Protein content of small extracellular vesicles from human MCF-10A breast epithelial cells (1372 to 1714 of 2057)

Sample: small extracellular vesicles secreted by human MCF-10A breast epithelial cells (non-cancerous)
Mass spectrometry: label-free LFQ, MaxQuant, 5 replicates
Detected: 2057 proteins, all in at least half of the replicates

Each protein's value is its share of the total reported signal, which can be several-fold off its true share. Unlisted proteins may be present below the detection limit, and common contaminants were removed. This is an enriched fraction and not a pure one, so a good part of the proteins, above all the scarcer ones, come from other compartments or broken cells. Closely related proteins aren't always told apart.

symbol,accession,description,abundance (ppm),usual location
UBE2K,P61086,Ubiquitin-conjugating enzyme E2 K,62,cytoplasm
PRR15L,Q9BU68,Proline-rich protein 15-like protein,62,
EEA1,Q15075,Early endosome antigen 1,62,cytoplasm and early endosome membrane
SNX1,Q13596,Sorting nexin-1,62,endosome membrane and Golgi
ADSL,P30566,Adenylosuccinate lyase,62,
PARP9,Q8IXQ6,Protein mono-ADP-ribosyltransferase PARP9,62,cytoplasm and cytosol
LRRC8A,Q8IWT6,Volume-regulated anion channel subunit LRRC8A,62,cell membrane and lysosome
EXOC5,O00471,Exocyst complex component 5,62,cytoplasm and midbody
EVA1B,Q9NVM1,Protein eva-1 homolog B,62,membrane
ITGA1,P56199,Integrin alpha-1,62,membrane
AXL,P30530,Tyrosine-protein kinase receptor UFO,61,cell membrane
FRMD8,Q9BZ67,FERM domain-containing protein 8,61,cytoplasm and cytosol
RIT1,Q92963,GTP-binding protein Rit1,61,cell membrane
TNKS1BP1,Q9C0C2,182 kDa tankyrase-1-binding protein,61,nucleus and cytoplasm
KIF14,Q15058,Kinesin-like protein KIF14,61,nucleus and cytoplasm
SLC11A2,P49281,Natural resistance-associated macrophage protein 2,61,early endosome membrane and apical cell membrane
NIF3L1,Q9GZT8,NIF3-like protein 1,61,cytoplasm and nucleus
PAK4,O96013,Serine/threonine-protein kinase PAK 4,61,cytoplasm
TTC9,Q92623,Tetratricopeptide repeat protein 9A,61,
STK3,Q13188,Serine/threonine-protein kinase 3,61,cytoplasm and nucleus
EIF4A3,P38919,Eukaryotic initiation factor 4A-III,61,nucleus and cytoplasm
PRKAA1,Q13131,5'-AMP-activated protein kinase catalytic subunit alpha-1,61,cytoplasm and nucleus
EXOC2,Q96KP1,Exocyst complex component 2,60,midbody and midbody ring
SUMO1/SUMO1P1,P63165,Small ubiquitin-related modifier 1,60,nucleus and cytoplasm
PLXNA1,Q9UIW2,Plexin-A1,60,cell membrane
QSOX1,O00391,Sulfhydryl oxidase 1,60,Golgi and secreted
PLCD3,Q8N3E9,"1-phosphatidylinositol 4,5-bisphosphate phosphodiesterase delta-3",60,membrane and cytoplasm
TPP2,P29144,Tripeptidyl-peptidase 2,60,cytoplasm and nucleus
WBP2,Q969T9,WW domain-binding protein 2,60,cytoplasm and nucleus
GALNT2,Q10471,Polypeptide N-acetylgalactosaminyltransferase 2,60,Golgi and secreted
SNRPD1,P62314,Small nuclear ribonucleoprotein Sm D1,60,cytoplasm and cytosol
RALGAPB,Q86X10,Ral GTPase-activating protein subunit beta,60,
OAS1,P00973,2'-5'-oligoadenylate synthase 1,59,cytoplasm and mitochondrion
PFDN5,Q99471,Prefoldin subunit 5,59,nucleus and cytoplasm
IDI1,Q13907,Isopentenyl-diphosphate Delta-isomerase 1,59,peroxisome
MVD,P53602,Diphosphomevalonate decarboxylase,59,cytoplasm
BCAP31,P51572,B-cell receptor-associated protein 31,59,endoplasmic reticulum
AIMP2,Q13155,Aminoacyl tRNA synthase complex-interacting multifunctional protein 2,59,cytoplasm and cytosol
ACOT7,O00154,Cytosolic acyl coenzyme A thioester hydrolase,59,cytoplasm and cytosol
EIF4E,P06730,Eukaryotic translation initiation factor 4E,59,cytoplasm and p-body
FAM234A,Q9H0X4,Protein FAM234A,59,membrane
SRP72,O76094,Signal recognition particle subunit SRP72,59,cytoplasm and endoplasmic reticulum
NEDD4L,Q96PU5,E3 ubiquitin-protein ligase NEDD4-like,59,cytoplasm and Golgi
PTPRG,P23470,Receptor-type tyrosine-protein phosphatase gamma,59,membrane
PTPRK,Q15262,Receptor-type tyrosine-protein phosphatase kappa,58,cell junction and adherens junction
INPP5A,Q14642,Inositol polyphosphate-5-phosphatase A,58,cell membrane and cell projection
FBLIM1,Q8WUP2,Filamin-binding LIM protein 1,58,cell junction and focal adhesion
IFI35,P80217,Interferon-induced 35 kDa protein,58,cytoplasm and nucleus
ATP6V1C1,P21283,V-type proton ATPase subunit C 1,58,cytoplasmic vesicle and secretory vesicle
FLII,Q13045,Protein flightless-1 homolog,58,nucleus and cytoplasm
IPO9,Q96P70,Importin-9,58,cytoplasm and nucleus
GBP1,P32455,Guanylate-binding protein 1,58,cytoplasmic vesicle membrane and Golgi
EIF5,P55010,Eukaryotic translation initiation factor 5,58,cytoplasm
PPP1R16A,Q96I34,Protein phosphatase 1 regulatory subunit 16A,58,cell membrane
EWSR1,Q01844,RNA-binding protein EWS,58,nucleus and cytoplasm
DBN1,Q16643,Drebrin,58,cytoplasm and cell projection
STRN3,Q13033,Striatin-3,57,cytoplasm and membrane
ARL6IP5,O75915,PRA1 family protein 3,57,endoplasmic reticulum and cell membrane
FARSB,Q9NSD9,Phenylalanine--tRNA ligase beta subunit,57,cytoplasm
IRF6,O14896,Interferon regulatory factor 6,57,nucleus and cytoplasm
PAK2,Q13177,Serine/threonine-protein kinase PAK 2,57,cytoplasm and nucleus
UBXN6,Q9BZV1,UBX domain-containing protein 6,57,cytoplasm and cytosol
DPEP1,P16444,Dipeptidase 1,57,apical cell membrane and cell projection
WASL,O00401,Actin nucleation-promoting factor WASL,57,cytoplasm and cytoskeleton
MAP4,P27816,Microtubule-associated protein 4,57,cytoplasm and cytoskeleton
SLC12A2,P55011,Solute carrier family 12 member 2,57,basolateral cell membrane
SNRPF,P62306,Small nuclear ribonucleoprotein F,57,cytoplasm and cytosol
PIN1,Q13526,Peptidyl-prolyl cis-trans isomerase NIMA-interacting 1,57,nucleus and cytoplasm
THOP1,P52888,Thimet oligopeptidase,57,cytoplasm
UBQLN2,Q9UHD9,Ubiquilin-2,57,cytoplasm and nucleus
TLR2,O60603,Toll-like receptor 2,56,membrane and cytoplasmic vesicle
TPD52,P55327,Tumor protein D52,56,
COPS6,Q7L5N1,COP9 signalosome complex subunit 6,56,nucleus and cytoplasm
STAT1,P42224,Signal transducer and activator of transcription 1-alpha/beta,56,cytoplasm and nucleus
SNRNP70,P08621,U1 small nuclear ribonucleoprotein 70 kDa,56,nucleus and nucleoplasm
SCFD1,Q8WVM8,Sec1 family domain-containing protein 1,56,cytoplasm and endoplasmic reticulum
GET3,O43681,ATPase GET3,56,cytoplasm and endoplasmic reticulum
GSK3B,P49841,Glycogen synthase kinase-3 beta,56,cytoplasm and nucleus
LRBA,P50851,Lipopolysaccharide-responsive and beige-like anchor protein,56,cell membrane and endoplasmic reticulum
SRP54,P61011,Signal recognition particle subunit SRP54,56,nucleus and cytoplasm
STMN1,P16949,Stathmin,56,cytoplasm and cytoskeleton
KRIT1,O00522,Krev interaction trapped protein 1,56,cytoplasm and cytoskeleton
UBL3,O95164,Ubiquitin-like protein 3,55,cell membrane
PRKCSH,P14314,Glucosidase 2 subunit beta,55,endoplasmic reticulum
HDLBP,Q00341,Vigilin,55,cytoplasm and nucleus
ATP2A2,P16615,Sarcoplasmic/endoplasmic reticulum calcium ATPase 2,55,endoplasmic reticulum and sarcoplasmic reticulum membrane
PDIA4,P13667,Protein disulfide-isomerase A4,55,endoplasmic reticulum and melanosome
MAP4K4,O95819,Mitogen-activated protein kinase kinase kinase kinase 4,55,cytoplasm
DYNC1LI2,O43237,Cytoplasmic dynein 1 light intermediate chain 2,55,cytoplasm and cytoskeleton
SHC1,P29353,SHC-transforming protein 1,55,cytoplasm and cell junction
GBP2,P32456,Guanylate-binding protein 2,55,cytoplasmic vesicle membrane and Golgi
VPS18,Q9P253,Vacuolar protein sorting-associated protein 18 homolog,55,late endosome membrane and lysosome
KYAT3,Q6YP21,Kynurenine--oxoglutarate transaminase 3,55,
KRT18,P05783,"Keratin, type I cytoskeletal 18",55,nucleus and cytoplasm
GSTK1,Q9Y2Q3,Glutathione S-transferase kappa 1,55,peroxisome
CA12,O43570,Carbonic anhydrase 12,55,membrane and cell membrane
PPP6C,O00743,Serine/threonine-protein phosphatase 6 catalytic subunit,54,mitochondrion and cytoplasm
EFNB1,P98172,Ephrin-B1,54,cell membrane and membrane raft
CLIP1,P30622,CAP-Gly domain-containing linker protein 1,54,cytoplasm and cytoskeleton
SDC4,P31431,Syndecan-4,54,membrane and secreted
DCUN1D1,Q96GG9,DCN1-like protein 1,54,nucleus and cytoplasm
ITGB8,P26012,Integrin beta-8,54,cell membrane
ELAVL1,Q15717,ELAV-like protein 1,54,cytoplasm and nucleus
PERP,Q96FX8,p53 apoptosis effector related to PMP-22,54,cell junction and desmosome
SSBP1,Q04837,"Single-stranded DNA-binding protein, mitochondrial",53,mitochondrion
GRK6,P43250,G protein-coupled receptor kinase 6,53,membrane
ADCY3,O60266,Adenylate cyclase type 3,53,cell membrane and cytoplasm
GYG1,P46976,Glycogenin-1,53,cytoplasm and nucleus
DTX3L,Q8TDB6,E3 ubiquitin-protein ligase DTX3L,53,cytoplasm and nucleus
MARK2,Q7KZI7,Serine/threonine-protein kinase MARK2,53,cell membrane and cytoplasm
PTPN13,Q12923,Tyrosine-protein phosphatase non-receptor type 13,53,cytoplasm and cytoskeleton
DYNC1LI1,Q9Y6G9,Cytoplasmic dynein 1 light intermediate chain 1,53,cytoplasm and chromosome
RHOB,P62745,Rho-related GTP-binding protein RhoB,53,late endosome membrane and cell membrane
AZGP1,P25311,Zinc-alpha-2-glycoprotein,53,secreted
ISOC1,Q96CN7,Isochorismatase domain-containing protein 1,53,
PPME1,Q9Y570,Protein phosphatase methylesterase 1,52,
DAAM1,Q9Y4D1,Disheveled-associated activator of morphogenesis 1,52,cytoplasm and cytoskeleton
CHMP4C,Q96CF2,Charged multivesicular body protein 4c,52,cytoplasm and cytosol
RAB23,Q9ULC3,Ras-related protein Rab-23,52,cell membrane and cytoplasm
UBR4,Q5T4S7,E3 ubiquitin-protein ligase UBR4,52,cytoplasm and cytoskeleton
PTER,Q96BW5,N-acetyltaurine hydrolase,52,cytoplasm and cytosol
SLC28A3,Q9HAS3,Solute carrier family 28 member 3,52,cell membrane and endoplasmic reticulum
PTPN14,Q15678,Tyrosine-protein phosphatase non-receptor type 14,52,cytoplasm and cytoskeleton
TSNAX,Q99598,Translin-associated protein X,52,cytoplasm and perinuclear region
BIN3,Q9NQY0,Bridging integrator 3,52,cytoplasm and cytoskeleton
FN3KRP,Q9HA64,Ketosamine-3-kinase,52,
PPM1B,O75688,Protein phosphatase 1B,52,cytoplasm and cytosol
CAPRIN1,Q14444,Caprin-1,52,cytoplasm and cytoplasmic ribonucleoprotein granule
DLGAP4,Q9Y2H0,Disks large-associated protein 4,52,membrane
ISG15,P05161,Ubiquitin-like protein ISG15,52,cytoplasm and secreted
SEC23B,Q15437,Protein transport protein Sec23B,51,cytoplasmic vesicle and copii-coated vesicle membrane
BUB3,O43684,Mitotic checkpoint protein BUB3,51,nucleus and chromosome
SCAMP2,O15127,Secretory carrier-associated membrane protein 2,51,Golgi and recycling endosome membrane
UAP1,Q16222,UDP-N-acetylhexosamine pyrophosphorylase,51,cytoplasm and cytosol
GANAB,Q14697,Neutral alpha-glucosidase AB,51,endoplasmic reticulum and Golgi
ATOX1,O00244,Copper transport protein ATOX1,51,
GLUD1,P00367,"Glutamate dehydrogenase 1, mitochondrial",51,mitochondrion and endoplasmic reticulum
SNX3,O60493,Sorting nexin-3,51,early endosome and cytoplasmic vesicle
TUBB2A,Q13885,Tubulin beta-2A chain,51,cytoplasm and cytoskeleton
ZDHHC20,Q5W0Z9,Palmitoyltransferase ZDHHC20,51,Golgi and cell membrane
APOE,P02649,Apolipoprotein E,51,secreted and extracellular space
RSPRY1,Q96DX4,RING finger and SPRY domain-containing protein 1,51,secreted
KHSRP,Q92945,Far upstream element-binding protein 2,51,nucleus and cytoplasm
PIP4K2A,P48426,Phosphatidylinositol 5-phosphate 4-kinase type-2 alpha,51,cell membrane and nucleus
PFDN6,O15212,Prefoldin subunit 6,50,
HEATR5B,Q9P2D3,HEAT repeat-containing protein 5B,50,cytoplasm and perinuclear region
C1QBP,Q07021,"Complement component 1 Q subcomponent-binding protein, mitochondrial",50,mitochondrion and nucleus
ARMT1,Q9H993,Damage-control phosphatase ARMT1,50,
IL18,Q14116,Interleukin-18,50,cytoplasm and cytosol
FAM83F,Q8NEG4,Protein FAM83F,50,cell membrane
RHEB,Q15382,GTP-binding protein Rheb,50,endomembrane system and lysosome
CNBP,P62633,CCHC-type zinc finger nucleic acid binding protein,50,nucleus and cytoplasm
ILF3,Q12906,Interleukin enhancer-binding factor 3,50,nucleus and nucleolus
ANKIB1,Q9P2G1,Ankyrin repeat and IBR domain-containing protein 1,50,
TC2N,Q8N9U0,Tandem C2 domains nuclear protein,50,nucleus
PPP1R12A,O14974,Protein phosphatase 1 regulatory subunit 12A,50,cytoplasm and cytoskeleton
PPIH,O43447,Peptidyl-prolyl cis-trans isomerase H,50,nucleus and cytoplasm
GMDS,O60547,"GDP-mannose 4,6 dehydratase",50,
PTPRF,P10586,Receptor-type tyrosine-protein phosphatase F,50,membrane
SYTL4,Q96C24,Synaptotagmin-like protein 4,49,membrane and cell membrane
LMNB1,P20700,Lamin-B1,49,nucleus
RRM2B,Q7LG56,Ribonucleoside-diphosphate reductase subunit M2 B,49,cytoplasm and nucleus
DCTN4,Q9UJW0,Dynactin subunit 4,49,cytoplasm and cytoskeleton
FCHO2,Q0JRZ9,F-BAR domain only protein 2,49,membrane and clathrin-coated pit
EIF2A,Q9BY44,Eukaryotic translation initiation factor 2A,49,
CAVIN2,O95810,Caveolae-associated protein 2,49,cytoplasm and cytosol
GLG1,Q92896,Golgi apparatus protein 1,49,Golgi and cytoplasm
APPL1,Q9UKG1,DCC-interacting protein 13-alpha,49,early endosome membrane and nucleus
PPP5C,P53041,Serine/threonine-protein phosphatase 5,49,nucleus and cytoplasm
ROCK1,Q13464,Rho-associated protein kinase 1,49,cytoplasm and cytoskeleton
CTPS1,P17812,CTP synthase 1,49,cytoplasm and cytosol
PTPN6,P29350,Tyrosine-protein phosphatase non-receptor type 6,49,cytoplasm and nucleus
H3BN98,H3BN98,40S ribosomal protein S15a,48,
RND3,P61587,Rho-related GTP-binding protein RhoE,48,Golgi
DYNLT1,P63172,Dynein light chain Tctex-type 1,48,Golgi and cytoplasm
TPD52L1,Q16890,Tumor protein D53,48,
MICALL1,Q8N3F8,MICAL-like protein 1,48,recycling endosome membrane and late endosome membrane
ACY1,Q03154,Aminoacylase-1,48,cytoplasm
ACO2,Q99798,"Aconitate hydratase, mitochondrial",48,mitochondrion
PPP1R13L,Q8WUF5,RelA-associated inhibitor,48,cytoplasm and nucleus
SUB1,P53999,Activated RNA polymerase II transcriptional coactivator p15,48,nucleus
PSMD9,O00233,26S proteasome non-ATPase regulatory subunit 9,48,
RALGAPA2,Q2PPJ7,Ral GTPase-activating protein subunit alpha-2,48,cytoplasm
FAH,P16930,Fumarylacetoacetase,48,
XRCC6,P12956,X-ray repair cross-complementing protein 6,48,nucleus and chromosome
CASP1,P29466,Caspase-1,47,cytoplasm and cell membrane
HSPA4L,O95757,Heat shock 70 kDa protein 4L,47,cytoplasm and nucleus
ARHGAP1,Q07960,Rho GTPase-activating protein 1,47,cytoplasm
TBCB,Q99426,Tubulin-folding cofactor B,47,cytoplasm and cytoskeleton
VPS37A,Q8NEZ2,Vacuolar protein sorting-associated protein 37A,47,late endosome membrane and nucleus
PAIP1,Q9H074,Polyadenylate-binding protein-interacting protein 1,47,cytoplasm
GUK1,Q16774,Guanylate kinase,47,photoreceptor inner segment and cytoplasm
CMBL,Q96DG6,Carboxymethylenebutenolidase homolog,47,cytoplasm and cytosol
DCTD,P32321,Deoxycytidylate deaminase,47,
LRRC8D,Q7L1W4,Volume-regulated anion channel subunit LRRC8D,47,cell membrane and endoplasmic reticulum
ATL3,Q6DD88,Atlastin-3,47,endoplasmic reticulum
ANXA9,O76027,Annexin A9,47,
HSPD1,P10809,"60 kDa heat shock protein, mitochondrial",46,mitochondrion
ATP11B,Q9Y2G3,Phospholipid-transporting ATPase IF,46,recycling endosome membrane and early endosome
CAMK2G,Q13555,Calcium/calmodulin-dependent protein kinase type II subunit gamma,46,sarcoplasmic reticulum membrane
SOD1,P00441,Superoxide dismutase [Cu-Zn],46,cytoplasm and nucleus
UBE2I,P63279,SUMO-conjugating enzyme UBC9,46,nucleus and cytoplasm
ERP44,Q9BS26,Endoplasmic reticulum resident protein 44,46,endoplasmic reticulum
ASL,P04424,Argininosuccinate lyase,46,
STK25,O00506,Serine/threonine-protein kinase 25,46,cytoplasm and Golgi
TTC1,Q99614,Tetratricopeptide repeat protein 1,46,
SULT2B1,O00204,Sulfotransferase 2B1,46,cytoplasm and cytosol
SPINT2,O43291,Kunitz-type protease inhibitor 2,46,cell membrane and cytoplasm
GPS1,Q13098,COP9 signalosome complex subunit 1,46,cytoplasm and nucleus
LY6D,Q14210,Lymphocyte antigen 6D,46,cell membrane
SRSF1,Q07955,Serine/arginine-rich splicing factor 1,46,cytoplasm and nucleus
DUSP23,Q9BVJ7,Dual specificity protein phosphatase 23,46,cytoplasm and cytosol
RAP2A,P10114,Ras-related protein Rap-2a,46,midbody and cell projection
SAR1B,Q9Y6B6,Small COPII coat GTPase SAR1B,46,endoplasmic reticulum and Golgi
INPP4B,O15327,Inositol polyphosphate 4-phosphatase type II,46,
SHOC2,Q9UQ13,Leucine-rich repeat protein SHOC-2,46,cytoplasm and nucleus
MAP1S,Q66K74,Microtubule-associated protein 1S,46,nucleus and cytoplasm
EML4,Q9HC35,Echinoderm microtubule-associated protein-like 4,45,cytoplasm and cytoskeleton
ME1,P48163,NADP-dependent malic enzyme,45,cytoplasm
SRP68,Q9UHB9,Signal recognition particle subunit SRP68,45,cytoplasm and nucleus
SF3B3,Q15393,Splicing factor 3B subunit 3,45,nucleus
CARM1,Q86X55,Histone-arginine methyltransferase CARM1,45,nucleus and cytoplasm
ERO1A,Q96HE7,ERO1-like protein alpha,45,endoplasmic reticulum and Golgi
CNNM4,Q6P4Q7,Metal transporter CNNM4,45,cell membrane
WDR77,Q9BQA1,Methylosome protein WDR77,45,nucleus and cytoplasm
COL17A1,Q9UMD9,Collagen alpha-1(XVII) chain,45,cell junction and hemidesmosome
MPP7,Q5T2T1,MAGUK p55 subfamily member 7,45,membrane and lateral cell membrane
CORO1A,P31146,Coronin-1A,45,cytoplasm and cytoskeleton
COPS8,Q99627,COP9 signalosome complex subunit 8,45,cytoplasm and nucleus
PPM1A,P35813,Protein phosphatase 1A,45,nucleus and cytoplasm
ABR,Q12979,Active breakpoint cluster region-related protein,45,cell projection and dendritic spine
PARP14,Q460N5,Protein mono-ADP-ribosyltransferase PARP14,45,nucleus and cytoplasm
UPF1,Q92900,Regulator of nonsense transcripts 1,45,cytoplasm and p-body
SH3GLB2,Q9NR46,Endophilin-B2,44,cytoplasm
SCARB2,Q14108,Lysosome membrane protein 2,44,lysosome
COL6A1,P12109,Collagen alpha-1(VI) chain,44,secreted and extracellular space
RPN2,P04844,Dolichyl-diphosphooligosaccharide--protein glycosyltransferase subunit 2,44,endoplasmic reticulum
AHNAK2,Q8IVF2,Protein AHNAK2,44,nucleus
BZW2,Q9Y6E2,eIF5-mimic protein 1,44,cytoplasm
CP,P00450,Ceruloplasmin,44,secreted
MYO18A,Q92614,Unconventional myosin-XVIIIa,44,Golgi and cytoplasm
PSPH,P78330,Phosphoserine phosphatase,44,cytoplasm and cytosol
MIEN1,Q9BRT3,Migration and invasion enhancer 1,44,cytoplasm and cytosol
RELL1,Q8IUW5,RELT-like protein 1,44,cell membrane
RRBP1,Q9P2E9,Ribosome-binding protein 1,43,endoplasmic reticulum
SEPTIN10,Q9P0V9,Septin-10,43,cytoplasm and cytoskeleton
ACTR1B,P42025,Beta-centractin,43,cytoplasm and cytoskeleton
ARHGEF2,Q92974,Rho guanine nucleotide exchange factor 2,43,cytoplasm and cytoskeleton
CKAP5,Q14008,Cytoskeleton-associated protein 5,43,cytoplasm and cytoskeleton
FNTA,P49354,Protein farnesyltransferase/geranylgeranyltransferase type-1 subunit alpha,43,
ECPAS,Q5VYK3,Proteasome adapter and scaffold protein ECM29,43,endoplasmic reticulum and endosome
PSMB10,P40306,Proteasome subunit beta type-10,43,cytoplasm and nucleus
CUL2,Q13617,Cullin-2,43,nucleus
CARHSP1,Q9Y2V2,Calcium-regulated heat-stable protein 1,43,cytoplasm and p-body
TM9SF2,Q99805,Transmembrane 9 superfamily member 2,43,endosome membrane and Golgi
AP1S1,P61966,AP-1 complex subunit sigma-1A,43,Golgi and cytoplasmic vesicle membrane
DCTN5,Q9BTE1,Dynactin subunit 5,43,cytoplasm and cytoskeleton
NHSL3,Q9P206,NHS-like protein 3,43,
SMAD3,P84022,Mothers against decapentaplegic homolog 3,43,cytoplasm and nucleus
PALLD,Q8WX93,Palladin,43,cytoplasm and cytoskeleton
HM13,Q8TCT9,Signal peptide peptidase,43,endoplasmic reticulum and membrane
TUFM,P49411,"Elongation factor Tu, mitochondrial",42,mitochondrion
FNBP1L,Q5T0N5,Formin-binding protein 1-like,42,cytoplasm and cytoskeleton
CYFIP2,Q96F07,Cytoplasmic FMR1-interacting protein 2,42,cytoplasm and nucleus
ATXN10,Q9UBB4,Ataxin-10,42,cytoplasm and perinuclear region
PFAS,O15067,Phosphoribosylformylglycinamidine synthase,42,cytoplasm
SEC24A,O95486,Protein transport protein Sec24A,42,cytoplasmic vesicle and copii-coated vesicle membrane
PFKM,P08237,"ATP-dependent 6-phosphofructokinase, muscle type",42,cytoplasm
BAG3,O95817,BAG family molecular chaperone regulator 3,42,nucleus and cytoplasm
MBLAC2,Q68D91,Acyl-coenzyme A thioesterase MBLAC2,42,endoplasmic reticulum and cell membrane
ARHGAP17,Q68EM7,Rho GTPase-activating protein 17,42,membrane and cytoplasm
MTMR1,Q13613,Phosphatidylinositol-3-phosphate phosphatase MTMR1,42,cell membrane and cytoplasm
HNRNPH3,P31942,Heterogeneous nuclear ribonucleoprotein H3,41,nucleus
DAG1,Q14118,Dystroglycan 1,41,secreted and extracellular space
STK39,Q9UEW8,STE20/SPS1-related proline-alanine-rich protein kinase,41,cytoplasm and nucleus
RUFY1,Q96T51,RUN and FYVE domain-containing protein 1,41,early endosome membrane
STXBP1,P61764,Syntaxin-binding protein 1,41,cytoplasm and cytosol
BAG6,P46379,Large proline-rich protein BAG6,41,cytoplasm and cytosol
ALAD,P13716,Delta-aminolevulinic acid dehydratase,41,cytoplasm and cytosol
WDR11,Q9BZH6,WD repeat-containing protein 11,41,cytoplasm and cytoskeleton
XPOT,O43592,Exportin-T,41,nucleus and cytoplasm
TKFC,Q3LXA3,Triokinase/FMN cyclase,41,
COPS5,Q92905,COP9 signalosome complex subunit 5,41,cytoplasm and cytosol
RAB3GAP1,Q15042,Rab3 GTPase-activating protein catalytic subunit,41,cytoplasm and endoplasmic reticulum
SKIC8,Q9GZS3,Superkiller complex protein 8,41,nucleus and cytoplasm
MAPK14,Q16539,Mitogen-activated protein kinase 14,40,cytoplasm and nucleus
RPE,Q96AT9,Ribulose-phosphate 3-epimerase,40,
ABCF1,Q8NE71,ATP-binding cassette sub-family F member 1,40,cytoplasm and nucleus
PLXNB1,O43157,Plexin-B1,40,cell membrane and secreted
LMNB2,Q03252,Lamin-B2,40,nucleus
DNAJC13,O75165,DnaJ homolog subfamily C member 13,40,early endosome and early endosome membrane
ITPR3,Q14573,"Inositol 1,4,5-trisphosphate-gated calcium channel ITPR3",40,endoplasmic reticulum and cytoplasmic vesicle
SNX33,Q8WV41,Sorting nexin-33,40,cytoplasm and cytosol
ATP5F1A,P25705,"ATP synthase F(1) complex subunit alpha, mitochondrial",40,mitochondrion and cell membrane
SNTB2,Q13425,Beta-2-syntrophin,40,membrane and cytoplasmic vesicle
TYK2,P29597,Non-receptor tyrosine-protein kinase TYK2,40,
NAA10,P41227,N-alpha-acetyltransferase 10,40,cytoplasm and nucleus
OPLAH,O14841,5-oxoprolinase,40,cytoplasm and cytosol
CD276,Q5ZPR3,CD276 antigen,40,membrane
DUSP3,P51452,Dual specificity protein phosphatase 3,40,nucleus and cytoplasm
ATP9A,O75110,Probable phospholipid-transporting ATPase IIA,40,early endosome membrane and recycling endosome membrane
COPS7B,Q9H9Q2,COP9 signalosome complex subunit 7b,40,cytoplasm and nucleus
MOCOS,Q96EN8,Molybdenum cofactor sulfurase,39,
REXO2,Q9Y3B8,"Oligoribonuclease, mitochondrial",39,mitochondrion and cytoplasm
EIF4H,Q15056,Eukaryotic translation initiation factor 4H,39,cytoplasm and perinuclear region
ARHGAP27,Q6ZUM4,Rho GTPase-activating protein 27,39,cytoplasm and membrane
H1-2/H1-4/H1-3,P16403,Histone H1.2,39,nucleus and chromosome
GCLC,P48506,Glutamate--cysteine ligase catalytic subunit,39,
RPN1,P04843,Dolichyl-diphosphooligosaccharide--protein glycosyltransferase subunit 1,39,endoplasmic reticulum and melanosome
RHBDL2,Q9NX52,Rhomboid-related protein 2,39,cell membrane
SQSTM1,Q13501,Sequestosome-1,39,cytoplasmic vesicle and autophagosome
CKAP4,Q07065,Cytoskeleton-associated protein 4,39,endoplasmic reticulum and cell membrane
PLAA,Q9Y263,Phospholipase A-2-activating protein,39,nucleus and cytoplasm
CLTA,P09496,Clathrin light chain A,39,cytoplasmic vesicle membrane and membrane
CDC42BPG,Q6DT37,Serine/threonine-protein kinase MRCK gamma,39,cytoplasm
TIPRL,O75663,TIP41-like protein,39,cytoplasm
ANXA6,P08133,Annexin A6,39,cytoplasm and melanosome
SCAMP1,O15126,Secretory carrier-associated membrane protein 1,38,Golgi and recycling endosome membrane
PURB,Q96QR8,Transcriptional regulator protein Pur-beta,38,nucleus
EXOC8,Q8IYI6,Exocyst complex component 8,38,cytoplasm and perinuclear region
UMPS,P11172,Uridine 5'-monophosphate synthase,38,
RHBDF1,Q96CC6,Inactive rhomboid protein 1,38,endoplasmic reticulum and Golgi
PHACTR4,Q8IZ21,Phosphatase and actin regulator 4,38,cytoplasm and cell projection
TLR1,Q15399,Toll-like receptor 1,38,cell membrane and cytoplasmic vesicle
RELA,Q04206,Transcription factor p65,38,nucleus and cytoplasm
GPC6,Q9Y625,Glypican-6,37,cell membrane and secreted
CSDE1,O75534,Cold shock domain-containing protein E1,37,cytoplasm and stress granule
CPOX,P36551,"Oxygen-dependent coproporphyrinogen-III oxidase, mitochondrial",37,mitochondrion
PTK2,Q05397,Focal adhesion kinase 1,37,cell junction and focal adhesion
C6orf132,Q5T0Z8,Uncharacterized protein C6orf132,37,
VDAC1,P21796,Non-selective voltage-gated ion channel VDAC1,37,mitochondrion and cell membrane
FBXL20,Q96IG2,F-box/LRR-repeat protein 20,37,cytoplasm
PGP,A6NDG6,Glycerol-3-phosphate phosphatase,37,
HYOU1,Q9Y4L1,Hypoxia up-regulated protein 1,37,endoplasmic reticulum
OTUD7B,Q6GQQ9,OTU domain-containing protein 7B,37,cytoplasm and nucleus
NEK7,Q8TDX7,Serine/threonine-protein kinase Nek7,37,nucleus and cytoplasm
HTRA1,Q92743,Serine protease HTRA1,36,cell membrane and secreted
DOCK1,Q14185,Dedicator of cytokinesis protein 1,36,cytoplasm and membrane
NRDC,O43847,Nardilysin,36,mitochondrion and cell projection
BAG1,Q99933,BAG family molecular chaperone regulator 1,36,nucleus and cytoplasm
AACS,Q86V21,Acetoacetyl-CoA synthetase,36,cytoplasm and cytosol
PBDC1,Q9BVG4,Protein PBDC1,36,
NBEAL2,Q6ZNJ1,Neurobeachin-like protein 2,36,endoplasmic reticulum